# Plasmodium falciparum PF3D7_0819600 – Ubiquitin-like domain-containing protein

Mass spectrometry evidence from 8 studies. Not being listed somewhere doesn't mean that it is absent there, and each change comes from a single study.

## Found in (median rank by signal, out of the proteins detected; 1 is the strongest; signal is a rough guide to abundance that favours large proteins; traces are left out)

• gametocytes [rank 220 of 4300 (1 study)]
• cultured cells [rank 320 of 3500 (3 studies, 150 to 790)]
• asexual blood stage (Plasmodium falciparum with Homo sapiens) [rank 540 of 5900 (1 study)]
• stage V gametocytes [rank 490 of 2300 (1 study)]
• cultured cells (Plasmodium falciparum with Homo sapiens) [rank 880 of 2500 (1 study)]

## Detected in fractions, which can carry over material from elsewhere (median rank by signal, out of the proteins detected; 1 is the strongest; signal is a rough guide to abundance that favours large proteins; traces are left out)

• gametocytes, 25-35% sucrose fraction [rank 48 of 1600 (1 study)]
• gametocytes, 45-60% sucrose fraction [rank 140 of 1700 (1 study)]
• gametocytes, 35-45% sucrose fraction [rank 170 of 1700 (1 study)]

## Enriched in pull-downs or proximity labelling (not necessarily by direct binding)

• probe 1590 pull-down vs DMSO control [probe pull-downs from saponin-freed Plasmodium falciparum 3D7 blood-stage parasites]: 3.4-fold (n=3)
• probe 1591 pull-down vs DMSO control [probe pull-downs from saponin-freed Plasmodium falciparum 3D7 blood-stage parasites]: 3-fold (n=3)